Macaca mulatta MSLN (Mesothelin) [A0A5F7ZAB2]

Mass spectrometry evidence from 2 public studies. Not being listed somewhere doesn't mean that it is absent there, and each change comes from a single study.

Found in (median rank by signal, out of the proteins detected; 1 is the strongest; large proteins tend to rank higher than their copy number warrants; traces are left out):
- seminal plasma  #560 of 1600 (1 study)
- fallopian tube  #2200 of 6400 (1 study)
- uterus  #2500 of 4800 (1 study)